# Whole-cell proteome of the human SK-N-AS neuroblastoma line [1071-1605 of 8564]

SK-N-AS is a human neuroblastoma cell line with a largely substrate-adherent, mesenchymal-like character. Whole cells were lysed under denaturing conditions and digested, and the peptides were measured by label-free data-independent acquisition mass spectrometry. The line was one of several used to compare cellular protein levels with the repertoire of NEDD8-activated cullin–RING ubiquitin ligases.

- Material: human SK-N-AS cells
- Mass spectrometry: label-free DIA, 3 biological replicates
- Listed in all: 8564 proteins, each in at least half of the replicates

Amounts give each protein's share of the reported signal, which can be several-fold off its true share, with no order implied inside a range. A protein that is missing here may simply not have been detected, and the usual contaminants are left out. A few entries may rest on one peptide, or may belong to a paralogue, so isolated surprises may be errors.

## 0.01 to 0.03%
- A0A096LPI6 – Utp12 domain-containing protein
- ABCF2 – ATP-binding cassette sub-family F member 2
- ACADM – Medium-chain specific acyl-CoA dehydrogenase, mitochondrial
- ACADVL – Very long-chain specific acyl-CoA dehydrogenase, mitochondrial
- ACAT1 – Acetyl-CoA acetyltransferase, mitochondrial
- ACBD3 – Golgi resident protein GCP60
- ACIN1 – Apoptotic chromatin condensation inducer in the nucleus
- ACSL3 – Fatty acid CoA ligase Acsl3
- ACSL4 – Long-chain-fatty-acid--CoA ligase 4
- ACTL6A – Actin-like protein 6A
- ADPRS – ADP-ribosylhydrolase ARH3
- AFG2A – ATPase family gene 2 protein homolog A
- AFG3L2 – Mitochondrial inner membrane m-AAA protease component AFG3L2
- AGK – Acylglycerol kinase, mitochondrial
- AIFM1 – Apoptosis-inducing factor 1, mitochondrial
- AK5 – Adenylate kinase isoenzyme 5
- ANKS1B – Ankyrin repeat and sterile alpha motif domain-containing protein 1B
- ANXA11 – Annexin A11
- ANXA6 – Annexin A6
- AP1AR – AP-1 complex-associated regulatory protein
- AP1B1 – AP-1 complex subunit beta-1
- AP2A1 – AP-2 complex subunit alpha-1
- AP2M1 – AP-2 complex subunit mu
- AP2S1 – AP-2 complex subunit sigma
- AP3B1 – AP-3 complex subunit beta-1
- AP3D1 – AP-3 complex subunit delta-1
- AP3S1 – AP-3 complex subunit sigma-1
- APBA2 – Amyloid-beta A4 precursor protein-binding family A member 2
- APEH – Acylamino-acid-releasing enzyme
- APMAP – Adipocyte plasma membrane-associated protein
- ARFGAP2 – ADP-ribosylation factor GTPase-activating protein 2
- ARFGEF1 – Brefeldin A-inhibited guanine nucleotide-exchange protein 1
- ARL6IP1 – ADP-ribosylation factor-like protein 6-interacting protein 1
- ARMC9 – LisH domain-containing protein ARMC9
- ARPC2 – Actin-related protein 2/3 complex subunit 2
- ASNS – Asparagine synthetase [glutamine-hydrolyzing]
- ATP13A1 – Endoplasmic reticulum transmembrane helix translocase
- ATP2B1 – Plasma membrane calcium-transporting ATPase 1
- ATP5F1D – ATP synthase F(1) complex subunit delta, mitochondrial
- ATP5MC1/ATP5MC3/ATP5MC2 – ATP synthase F(0) complex subunit C1, mitochondrial
- ATP5MK – ATP synthase F(0) complex subunit k, mitochondrial
- ATP5PO – ATP synthase peripheral stalk subunit OSCP, mitochondrial
- ATP6AP2 – Renin receptor
- ATP6V1B2 – V-type proton ATPase subunit B, brain isoform
- ATP6V1E1 – V-type proton ATPase subunit E 1
- AUP1 – Lipid droplet-regulating VLDL assembly factor AUP1
- B2M – Beta-2-microglobulin
- BAG1 – BAG family molecular chaperone regulator 1
- BAG3 – BAG family molecular chaperone regulator 3
- BASP1 – Brain acid soluble protein 1
- BAZ1B – Tyrosine-protein kinase BAZ1B
- BCAP31 – B-cell receptor-associated protein 31
- BCHE – Cholinesterase
- BCL2L13 – Bcl-2-like protein 13
- BID – BH3-interacting domain death agonist
- BIN1 – Myc box-dependent-interacting protein 1
- BSG – Basigin
- BUB1 – Mitotic checkpoint serine/threonine-protein kinase BUB1
- BYSL – Bystin
- CAD – Multifunctional protein CAD
- CAMK2D – Calcium/calmodulin-dependent protein kinase type II subunit delta
- CAPN1 – Calpain-1 catalytic subunit
- CAPN2 – Calpain-2 catalytic subunit
- CARM1 – Histone-arginine methyltransferase CARM1
- CASP3 – Caspase-3
- CASP6 – Caspase-6
- CAST – Calpastatin
- CAT – Catalase
- CBS – Cystathionine beta-synthase
- CBX1 – Chromobox protein homolog 1
- CCDC124 – Coiled-coil domain-containing protein 124
- CCDC50 – Coiled-coil domain-containing protein 50
- CD2BP2 – CD2 antigen cytoplasmic tail-binding protein 2
- CD81 – CD81 antigen
- CD99 – CD99 antigen
- CDC27 – Cell division cycle protein 27 homolog
- CDC5L – Cell division cycle 5-like protein
- CDK11B – Cyclin-dependent kinase 11B
- CENPF – Centromere protein F
- CEP170 – Centrosomal protein of 170 kDa
- CHLSN – Protein cholesin
- CHMP5 – Charged multivesicular body protein 5
- CISD2 – CDGSH iron-sulfur domain-containing protein 2
- CKAP5 – Cytoskeleton-associated protein 5
- CNIH4 – Protein cornichon homolog 4
- CNN2 – Calponin-2
- CNOT1 – CCR4-NOT transcription complex subunit 1
- CNP – 2',3'-cyclic-nucleotide 3'-phosphodiesterase
- COLGALT1 – Procollagen galactosyltransferase 1
- COPG2 – Coatomer subunit gamma-2
- COPS4 – COP9 signalosome complex subunit 4
- COPS7B – COP9 signalosome complex subunit 7b
- COPS8 – COP9 signalosome complex subunit 8
- COPZ1 – Coatomer subunit zeta-1
- COX6B1 – Cytochrome c oxidase subunit 6B1
- CPNE1 – Copine-1
- CPOX – Oxygen-dependent coproporphyrinogen-III oxidase, mitochondrial
- CPSF7 – Cleavage and polyadenylation specificity factor subunit 7
- CRABP2 – Cellular retinoic acid-binding protein 2
- CRKL – Crk-like protein
- CSNK2A2 – Casein kinase II subunit alpha'
- CTR9 – RNA polymerase-associated protein CTR9 homolog
- CUL3 – Cullin-3
- CYB5A – Cytochrome b5
- CZIB – CXXC motif containing zinc binding protein
- DAD1 – Dolichyl-diphosphooligosaccharide--protein glycosyltransferase subunit DAD1
- DAP – Death-associated protein 1
- DAP3 – Small ribosomal subunit protein mS29
- DARS2 – Aspartate--tRNA ligase, mitochondrial
- DCTD – Deoxycytidylate deaminase
- DCTN1 – Dynactin subunit 1
- DCTPP1 – dCTP pyrophosphatase 1
- DDAH2 – Putative hydrolase DDAH2
- DDB1 – DNA damage-binding protein 1
- DDX23 – Probable ATP-dependent RNA helicase DDX23
- DDX27 – Probable ATP-dependent RNA helicase DDX27
- DDX46 – Probable ATP-dependent RNA helicase DDX46
- DDX47 – Probable ATP-dependent RNA helicase DDX47
- DECR1 – 2,4-dienoyl-CoA reductase [(3E)-enoyl-CoA-producing], mitochondrial
- DENR – Density-regulated protein
- DERL1 – Derlin-1
- DIAPH1 – Protein diaphanous homolog 1
- DIS3L2 – DIS3-like exonuclease 2
- DMAP1 – DNA methyltransferase 1-associated protein 1
- DNAJC13 – DnaJ homolog subfamily C member 13
- DNAJC7 – DnaJ homolog subfamily C member 7
- DNAJC9 – DnaJ homolog subfamily C member 9
- DNLZ – DNL-type zinc finger protein
- DOHH – Deoxyhypusine hydroxylase
- DPM3 – Dolichol-phosphate mannosyltransferase subunit 3
- DPP3 – Dipeptidyl peptidase 3
- DRG1 – Developmentally-regulated GTP-binding protein 1
- DTYMK – Thymidylate kinase
- EBNA1BP2 – Probable rRNA-processing protein EBP2
- ECH1 – Delta(3,5)-Delta(2,4)-dienoyl-CoA isomerase, mitochondrial
- EDC3 – Enhancer of mRNA-decapping protein 3
- EEA1 – Early endosome antigen 1
- EEF1E1 – Eukaryotic translation elongation factor 1 epsilon-1
- EFHD1 – EF-hand domain-containing protein D1
- EFHD2 – EF-hand domain-containing protein D2
- EIF2B1 – Translation initiation factor eIF2B subunit alpha
- EIF3J – Eukaryotic translation initiation factor 3 subunit J
- EIF4EBP1 – Eukaryotic translation initiation factor 4E-binding protein 1
- ENY2 – Transcription and mRNA export factor ENY2
- EPN3 – Epsin-3
- ERGIC1 – Endoplasmic reticulum-Golgi intermediate compartment protein 1
- ERH – Enhancer of rudimentary homolog
- ERLIN2 – Erlin-2
- ERO1A – ERO1-like protein alpha
- ERP44 – Endoplasmic reticulum resident protein 44
- ESYT1 – Extended synaptotagmin-1
- EXOSC10 – Exosome complex component 10
- FAF2 – FAS-associated factor 2
- FAH – Fumarylacetoacetase
- FAM107B – Protein FAM107B
- FAM120A – Constitutive coactivator of PPAR-gamma-like protein 1
- FAM3C – Protein FAM3C
- FARSA – Phenylalanine--tRNA ligase alpha subunit
- FASTKD5 – FAST kinase domain-containing protein 5, mitochondrial
- FDX1 – Adrenodoxin, mitochondrial
- FHL1 – Four and a half LIM domains protein 1
- FHOD1 – FH1/FH2 domain-containing protein 1
- FIS1 – Mitochondrial fission 1 protein
- FKBP10 – Peptidyl-prolyl cis-trans isomerase FKBP10
- FKBP2 – Peptidyl-prolyl cis-trans isomerase FKBP2
- FLAD1 – FAD synthase
- FMR1 – Fragile X messenger ribonucleoprotein 1
- FN1 – Fibronectin
- GAA – Lysosomal alpha-glucosidase
- GALE – UDP-glucose 4-epimerase
- GALK1 – Galactokinase
- GALNT1 – Polypeptide N-acetylgalactosaminyltransferase 1
- GALNT2 – Polypeptide N-acetylgalactosaminyltransferase 2
- GATAD2A – Transcriptional repressor p66-alpha
- GCLM – Glutamate--cysteine ligase regulatory subunit
- GDI1 – Rab GDP dissociation inhibitor alpha
- GFM1 – Elongation factor G, mitochondrial
- GFPT1 – Glutamine--fructose-6-phosphate aminotransferase [isomerizing] 1
- GGCT – Gamma-glutamylcyclotransferase
- GIGYF2 – GRB10-interacting GYF protein 2
- GLS – Glutaminase kidney isoform, mitochondrial
- GNAS – Guanine nucleotide-binding protein G(s) subunit alpha isoforms short
- GNG5 – Guanine nucleotide-binding protein G(I)/G(S)/G(O) subunit gamma-5
- GNS – N-acetylglucosamine-6-sulfatase
- GPS1 – COP9 signalosome complex subunit 1
- GRHPR – Glyoxylate reductase/hydroxypyruvate reductase
- GRPEL1 – GrpE protein homolog 1, mitochondrial
- GRSF1 – G-rich sequence factor 1
- GRWD1 – Glutamate-rich WD repeat-containing protein 1
- GTF2A1 – Transcription initiation factor IIA subunit 1
- GTF2F1 – General transcription factor IIF subunit 1
- GTF2F2 – General transcription factor IIF subunit 2
- GYS1 – Glycogen [starch] synthase, muscle
- H1-2 – Histone H1.2
- H3C1 – Histone H3.1
- HACD3 – Very-long-chain (3R)-3-hydroxyacyl-CoA dehydratase 3
- HADH – Hydroxyacyl-coenzyme A dehydrogenase, mitochondrial
- HCFC1 – Host cell factor 1
- HEATR1 – HEAT repeat-containing protein 1
- HIBADH – 3-hydroxyisobutyrate dehydrogenase, mitochondrial
- HLA-A – HLA class I histocompatibility antigen, A alpha chain
- HMGN2 – Non-histone chromosomal protein HMG-17
- HNRNPH2 – Heterogeneous nuclear ribonucleoprotein H2
- HNRNPUL1 – Heterogeneous nuclear ribonucleoprotein U-like protein 1
- HP1BP3 – Heterochromatin protein 1-binding protein 3
- HPS3 – BLOC-2 complex member HPS3
- HSDL2 – Hydroxysteroid dehydrogenase-like protein 2
- HSPA14 – Heat shock 70 kDa protein 14
- HSPA2 – Heat shock-related 70 kDa protein 2
- HSPBP1 – Hsp70-binding protein 1
- IDE – Insulin-degrading enzyme
- IDH3A – Isocitrate dehydrogenase [NAD] subunit alpha, mitochondrial
- IK – Protein Red
- ILVBL – 2-hydroxyacyl-CoA lyase 2
- IMPA1 – Inositol monophosphatase 1
- IRGQ – Immunity-related GTPase family Q protein
- ISY1 – Pre-mRNA-splicing factor ISY1 homolog
- ITGA6 – Integrin alpha-6
- ITPA – Inosine triphosphate pyrophosphatase
- KIF2A – Kinesin-like protein KIF2A
- KIF5A – Kinesin heavy chain isoform 5A
- KPNA6 – Importin subunit alpha-7
- LAMP2 – Lysosome-associated membrane glycoprotein 2
- LANCL1 – Glutathione S-transferase LANCL1
- LANCL2 – LanC-like protein 2
- LETM1 – Mitochondrial proton/calcium exchanger protein
- LONP1 – Lon protease homolog, mitochondrial
- LPP – Lipoma-preferred partner
- LRCH1 – Leucine-rich repeat and calponin homology domain-containing protein 1
- LSM14A – Protein LSM14 homolog A
- LSM3 – U6 snRNA-associated Sm-like protein LSm3
- LSM7 – U6 snRNA-associated Sm-like protein LSm7
- LSM8 – U6 snRNA-associated Sm-like protein LSm8
- LUC7L – Putative RNA-binding protein Luc7-like 1
- M6PR – Cation-dependent mannose-6-phosphate receptor
- MAD2L1 – Mitotic spindle assembly checkpoint protein MAD2A
- MANF – Mesencephalic astrocyte-derived neurotrophic factor
- MAP2K2 – Dual specificity mitogen-activated protein kinase kinase 2
- MAPRE2 – Microtubule-associated protein RP/EB family member 2
- MAPRE3 – Microtubule-associated protein RP/EB family member 3
- MARS1 – Methionine--tRNA ligase, cytoplasmic
- MBD3 – Methyl-CpG-binding domain protein 3
- MCM5 – DNA replication licensing factor MCM5
- MCTS1 – Malignant T-cell-amplified sequence 1
- ME2 – NAD-dependent malic enzyme, mitochondrial
- MESD – LRP chaperone MESD
- METAP2 – Methionine aminopeptidase 2
- MGST3 – Glutathione S-transferase 3, mitochondrial
- MIA3 – Transport and Golgi organization protein 1 homolog
- MLEC – Malectin
- MMAB – Corrinoid adenosyltransferase MMAB
- MOB4 – MOB-like protein phocein
- MOGS – Mannosyl-oligosaccharide glucosidase
- MPC1 – Mitochondrial pyruvate carrier 1
- MRPL17 – Large ribosomal subunit protein bL17m
- MRPL53 – Large ribosomal subunit protein mL53
- MRPL58 – Large ribosomal subunit protein mL62
- MRPS2 – Small ribosomal subunit protein uS2m
- MRPS23 – Small ribosomal subunit protein mS23
- MRPS27 – Small ribosomal subunit protein mS27
- MRPS34 – Small ribosomal subunit protein mS34
- MT-ATP8 – ATP synthase F(0) complex subunit 8
- MT-CO2 – Cytochrome c oxidase subunit 2
- MT2A – Metallothionein-2
- MTAP – S-methyl-5'-thioadenosine phosphorylase
- MXRA7 – Matrix-remodeling-associated protein 7
- MYDGF – Myeloid-derived growth factor
- MYO1B – Unconventional myosin-Ib
- NAA10 – N-alpha-acetyltransferase 10
- NAE1 – NEDD8-activating enzyme E1 regulatory subunit
- NCAPH – Condensin complex subunit 2
- NCBP1 – Nuclear cap-binding protein subunit 1
- NDUFA2 – NADH dehydrogenase [ubiquinone] 1 alpha subcomplex subunit 2
- NDUFA4 – Cytochrome c oxidase subunit NDUFA4
- NDUFA9 – NADH dehydrogenase [ubiquinone] 1 alpha subcomplex subunit 9, mitochondrial
- NDUFAF4 – NADH dehydrogenase [ubiquinone] 1 alpha subcomplex assembly factor 4
- NDUFS1 – NADH-ubiquinone oxidoreductase 75 kDa subunit, mitochondrial
- NDUFV1 – NADH dehydrogenase [ubiquinone] flavoprotein 1, mitochondrial
- NELFA – Negative elongation factor A
- NENF – Neudesin
- NES – Nestin
- NHLRC2 – NHL repeat-containing protein 2
- NIF3L1 – NIF3-like protein 1
- NIPSNAP1 – Protein NipSnap homolog 1
- NIT2 – Omega-amidase NIT2
- NLRP13 – NACHT, LRR and PYD domains-containing protein 13
- NMD3 – 60S ribosomal export protein NMD3
- NOC2L – Nucleolar complex protein 2 homolog
- NOL6 – Nucleolar protein 6
- NOLC1 – Nucleolar and coiled-body phosphoprotein 1
- NOMO3/NOMO2 – BOS complex subunit NOMO3
- NOP56 – Nucleolar protein 56
- NOP58 – Nucleolar protein 58
- NOSIP – Nitric oxide synthase-interacting protein
- NSDHL – Sterol-4-alpha-carboxylate 3-dehydrogenase, decarboxylating
- NSF – Vesicle-fusing ATPase
- NTMT1 – N-terminal Xaa-Pro-Lys N-methyltransferase 1
- NTPCR – Cancer-related nucleoside-triphosphatase
- NUCB1 – Nucleobindin-1
- NUDCD2 – NudC domain-containing protein 2
- NUDT1 – Oxidized purine nucleoside triphosphate hydrolase
- NUP133 – Nuclear pore complex protein Nup133
- NUP153 – Nuclear pore complex protein Nup153
- NUP155 – Nuclear pore complex protein Nup155
- NUP160 – Nuclear pore complex protein Nup160
- NUP205 – Nuclear pore complex protein Nup205
- NUP35 – Nucleoporin NUP35
- NUP50 – Nuclear pore complex protein Nup50
- NUP54 – Nucleoporin p54
- NUP62 – Nuclear pore glycoprotein p62
- OCIAD1 – OCIA domain-containing protein 1
- OGDH – 2-oxoglutarate dehydrogenase complex component E1
- OGFR – Opioid growth factor receptor
- OSBP – Oxysterol-binding protein 1
- OXSR1 – Serine/threonine-protein kinase OSR1
- P3H1 – Prolyl 3-hydroxylase 1
- P4HA1 – Prolyl 4-hydroxylase subunit alpha-1
- PACSIN3 – Protein kinase C and casein kinase substrate in neurons protein 3
- PAF1 – RNA polymerase II-associated factor 1 homolog
- PAFAH1B3 – Platelet-activating factor acetylhydrolase IB subunit alpha1
- PAIP1 – Polyadenylate-binding protein-interacting protein 1
- PAK4 – Serine/threonine-protein kinase PAK 4
- PCBD1 – Pterin-4-alpha-carbinolamine dehydratase
- PDCD11 – Protein RRP5 homolog
- PDCL3 – Phosducin-like protein 3
- PDHB – Pyruvate dehydrogenase E1 component subunit beta, mitochondrial
- PEF1 – Peflin
- PES1 – Pescadillo homolog
- PFDN4 – Prefoldin subunit 4
- PFDN6 – Prefoldin subunit 6
- PGM3 – Phosphoacetylglucosamine mutase
- PHF5A – PHD finger-like domain-containing protein 5A
- PI4KA – Phosphatidylinositol 4-kinase alpha
- PIN4 – Peptidyl-prolyl cis-trans isomerase NIMA-interacting 4
- PLD3 – 5'-3' exonuclease PLD3
- PLOD3 – Multifunctional procollagen lysine hydroxylase and glycosyltransferase LH3
- PLP2 – Proteolipid protein 2
- PLS3 – Plastin-3
- PLTP – Phospholipid transfer protein
- PMPCA – Mitochondrial-processing peptidase subunit alpha
- PMVK – Phosphomevalonate kinase
- PNN – Pinin
- PNPT1 – Polyribonucleotide nucleotidyltransferase 1, mitochondrial
- PODXL – Podocalyxin
- POLR1C – DNA-directed RNA polymerases I and III subunit RPAC1
- POLR2C – DNA-directed RNA polymerase II subunit RPB3
- POLR2H – DNA-directed RNA polymerases I, II, and III subunit RPABC3
- POR – NADPH--cytochrome P450 reductase
- PPFIBP1 – Liprin-beta-1
- PPIH – Peptidyl-prolyl cis-trans isomerase H
- PPM1F – Protein phosphatase 1F
- PPP1CC – Serine/threonine-protein phosphatase PP1-gamma catalytic subunit
- PPP1R18 – Phostensin
- PPP1R7 – Protein phosphatase 1 regulatory subunit 7
- PPP2R2A – Serine/threonine-protein phosphatase 2A 55 kDa regulatory subunit B alpha isoform
- PPP5C – Serine/threonine-protein phosphatase 5
- PRKAA1 – 5'-AMP-activated protein kinase catalytic subunit alpha-1
- PRKAR1A – cAMP-dependent protein kinase type I-alpha regulatory subunit
- PRKCH – Protein kinase C eta type
- PRPF3 – U4/U6 small nuclear ribonucleoprotein Prp3
- PRPF31 – U4/U6 small nuclear ribonucleoprotein Prp31
- PRPF4 – U4/U6 small nuclear ribonucleoprotein Prp4
- PRPF8 – Pre-mRNA-processing-splicing factor 8
- PRPS2 – Ribose-phosphate pyrophosphokinase 2
- PRR12 – Proline-rich protein 12
- PRRX1 – Paired mesoderm homeobox protein 1
- PRSS12 – Neurotrypsin
- PSAT1 – Phosphoserine aminotransferase
- PSIP1 – PC4 and SFRS1-interacting protein
- PSMB3 – Proteasome subunit beta type-3
- PSMB4 – Proteasome subunit beta type-4
- PSMD12 – 26S proteasome non-ATPase regulatory subunit 12
- PSMD4 – 26S proteasome non-ATPase regulatory subunit 4
- PSPC1 – Paraspeckle component 1
- PTPA – Serine/threonine-protein phosphatase 2A activator
- PUF60 – Poly(U)-binding-splicing factor PUF60
- PUS1 – Pseudouridylate synthase 1 homolog
- PYCR1 – Pyrroline-5-carboxylate reductase 1, mitochondrial
- QDPR – Dihydropteridine reductase
- QNG1 – Queuosine 5'-phosphate N-glycosylase/hydrolase
- RAB13 – Ras-related protein Rab-13
- RAB18 – Ras-related protein Rab-18
- RAB1A – Ras-related protein Rab-1A
- RAB21 – Ras-related protein Rab-21
- RAB2A – Ras-related protein Rab-2A
- RALB – Ras-related protein Ral-B
- RANBP2 – E3 SUMO-protein ligase RanBP2
- RASA1 – Ras GTPase-activating protein 1
- RAVER1 – Ribonucleoprotein PTB-binding 1
- RBM12 – RNA-binding protein 12
- RBM12B – RNA-binding protein 12B
- RBM28 – RNA-binding protein 28
- RBM3 – RNA-binding protein 3
- RBMS1 – RNA-binding motif, single-stranded-interacting protein 1
- RCN2 – Reticulocalbin-2
- RECQL – ATP-dependent DNA helicase Q1
- RFC2 – Replication factor C subunit 2
- RFC4 – Replication factor C subunit 4
- RHEB – GTP-binding protein Rheb
- RHOA – Transforming protein RhoA
- RHOG – Rho-related GTP-binding protein RhoG
- RIC8A – Chaperone Ric-8A
- RNPS1 – RNA-binding protein with serine-rich domain 1
- RPL36AL – Ribosomal protein eL42-like
- RPL37A – Large ribosomal subunit protein eL43
- RPRD1B – Regulation of nuclear pre-mRNA domain-containing protein 1B
- RPS29 – Small ribosomal subunit protein uS14
- RRM1 – Ribonucleoside-diphosphate reductase large subunit
- RRP15 – RRP15-like protein
- RRS1 – Ribosome biogenesis regulatory protein homolog
- SAMM50 – Sorting and assembly machinery component 50 homolog
- SAP18 – Histone deacetylase complex subunit SAP18
- SAP30BP – SAP30-binding protein
- SCAMP1 – Secretory carrier-associated membrane protein 1
- SCCPDH – Saccharopine dehydrogenase-like oxidoreductase
- SCOC – Short coiled-coil protein
- SDCBP – Syntenin-1
- SEC13 – Protein SEC13 homolog
- SEC22B – Vesicle-trafficking protein SEC22b
- SEC23IP – SEC23-interacting protein
- SEC61A1 – Protein transport protein Sec61 subunit alpha isoform 1
- SEC61B – Protein transport protein Sec61 subunit beta
- SEC63 – Translocation protein SEC63 homolog
- SF1 – Splicing factor 1
- SF3A3 – Splicing factor 3A subunit 3
- SKIC8 – Superkiller complex protein 8
- SLC25A12 – Electrogenic aspartate/glutamate antiporter SLC25A12, mitochondrial
- SLC25A22 – Mitochondrial glutamate carrier 1
- SLC25A26 – Mitochondrial S-adenosylmethionine carrier protein
- SMAD1 – Mothers against decapentaplegic homolog 1
- SMARCA5 – SWI/SNF-related matrix-associated actin-dependent regulator of chromatin subfamily A member 5
- SMARCC1 – SWI/SNF complex subunit SMARCC1
- SMC4 – Structural maintenance of chromosomes protein 4
- SMU1 – WD40 repeat-containing protein SMU1
- SNRNP40 – U5 small nuclear ribonucleoprotein 40 kDa protein
- SNRPB2 – U2 small nuclear ribonucleoprotein B''
- SNRPE – Small nuclear ribonucleoprotein E
- SNRPF – Small nuclear ribonucleoprotein F
- SNW1 – SNW domain-containing protein 1
- SNX1 – Sorting nexin-1
- SON – Protein SON
- SP100 – Nuclear autoantigen Sp-100
- SPART – Spartin
- SPCS2 – Signal peptidase complex subunit 2
- SQSTM1 – Sequestosome-1
- SRP72 – Signal recognition particle subunit SRP72
- SSR3 – Translocon-associated protein subunit gamma
- STAT1 – Signal transducer and activator of transcription 1-alpha/beta
- STAU1 – Double-stranded RNA-binding protein Staufen homolog 1
- STK24 – Serine/threonine-protein kinase 24
- STK26 – Serine/threonine-protein kinase 26
- STXBP5 – Syntaxin-binding protein 5
- SUCLA2 – Succinate--CoA ligase [ADP-forming] subunit beta, mitochondrial
- SUCLG1 – Succinate--CoA ligase [ADP/GDP-forming] subunit alpha, mitochondrial
- SUCLG2 – Succinate--CoA ligase [GDP-forming] subunit beta, mitochondrial
- SURF4 – Surfeit locus protein 4
- SVIL – Supervillin
- SYAP1 – Synapse-associated protein 1
- SYNJ2BP – Synaptojanin-2-binding protein
- TBC1D7 – TBC1 domain family member 7
- TBRG4 – FAST kinase domain-containing protein 4
- TCERG1 – Transcription elongation regulator 1
- TECR – Very-long-chain enoyl-CoA reductase
- TFB2M – Dimethyladenosine transferase 2, mitochondrial
- TFDP1 – Transcription factor Dp-1
- TFIP11 – Tuftelin-interacting protein 11
- TGM2 – Protein-glutamine gamma-glutamyltransferase 2
- TGOLN2 – Trans-Golgi network integral membrane protein 2
- THOC2 – THO complex subunit 2
- THOC3 – THO complex subunit 3
- TIA1 – Cytotoxic granule associated RNA binding protein TIA1
- TIMM13 – Mitochondrial import inner membrane translocase subunit Tim13
- TIMM44 – Mitochondrial import inner membrane translocase subunit TIM44
- TIMM50 – Mitochondrial import inner membrane translocase subunit TIM50
- TIMM9 – Mitochondrial import inner membrane translocase subunit Tim9
- TM9SF3 – Transmembrane 9 superfamily member 3
- TMCO1 – Calcium load-activated calcium channel
- TMED2 – Transmembrane emp24 domain-containing protein 2
- TMED4 – Transmembrane emp24 domain-containing protein 4
- TMX2 – Thioredoxin-related transmembrane protein 2
- TNKS1BP1 – 182 kDa tankyrase-1-binding protein
- TNPO3 – Transportin-3
- TOMM20 – Mitochondrial import receptor subunit TOM20 homolog
- TOMM22 – Mitochondrial import receptor subunit TOM22 homolog
- TOMM34 – Mitochondrial import receptor subunit TOM34
- TOMM7 – Mitochondrial import receptor subunit TOM7 homolog
- TOP2B – DNA topoisomerase 2-beta
- TOR1AIP1 – Torsin-1A-interacting protein 1
- TOR1AIP2 – Torsin-1A-interacting protein 2
- TP53BP1 – TP53-binding protein 1
- TPP2 – Tripeptidyl-peptidase 2
- TRAPPC3 – Trafficking protein particle complex subunit 3
- TRAPPC4 – Trafficking protein particle complex subunit 4
- TRIO – Triple functional domain protein
- TRIP6 – Thyroid receptor-interacting protein 6
- TRIR – Telomerase RNA component interacting RNase
- TSFM – Elongation factor Ts, mitochondrial
- TSG101 – Tumor susceptibility gene 101 protein
- TSNAX – Translin-associated protein X
- TTC1 – Tetratricopeptide repeat protein 1
- TTLL12 – Tubulin--tyrosine ligase-like protein 12
- TWF2 – Twinfilin-2
- UBA6 – Ubiquitin-like modifier-activating enzyme 6
- UBE2C – Ubiquitin-conjugating enzyme E2 C
- UBE2O – (E3-independent) E2 ubiquitin-conjugating enzyme
- UBE2Q1 – Ubiquitin-conjugating enzyme E2 Q1
- UBL5 – Ubiquitin-like protein 5
- UBTF – Nucleolar transcription factor 1
- UCK2 – Uridine-cytidine kinase 2
- UFM1 – Ubiquitin-fold modifier 1
- UGP2 – UTP--glucose-1-phosphate uridylyltransferase
- UMPS – Uridine 5'-monophosphate synthase
- UQCRH – Cytochrome b-c1 complex subunit 6, mitochondrial
- UQCRQ – Cytochrome b-c1 complex subunit 8
- URM1 – Ubiquitin-related modifier 1
- UROD – Uroporphyrinogen decarboxylase
- USP7 – Ubiquitin carboxyl-terminal hydrolase 7
- UTP18 – U3 small nucleolar RNA-associated protein 18 homolog
- UVRAG – UV radiation resistance-associated gene protein
- VPS26A – Vacuolar protein sorting-associated protein 26A
- VPS29 – Vacuolar protein sorting-associated protein 29
- VPS35 – Vacuolar protein sorting-associated protein 35
- WBP2 – WW domain-binding protein 2
- WDR11 – WD repeat-containing protein 11
- WDR12 – Ribosome biogenesis protein WDR12
- WDR18 – WD repeat-containing protein 18
- WDR43 – WD repeat-containing protein 43
- WDR77 – Methylosome protein WDR77
- YIPF5 – Protein YIPF5
- YKT6 – Synaptobrevin homolog YKT6
- ZC3H15 – Zinc finger CCCH domain-containing protein 15
- ZC3HAV1 – Zinc finger CCCH-type antiviral protein 1
- ZMPSTE24 – CAAX prenyl protease 1 homolog
- ZNF326 – DBIRD complex subunit ZNF326
- ZRANB2 – Zinc finger Ran-binding domain-containing protein 2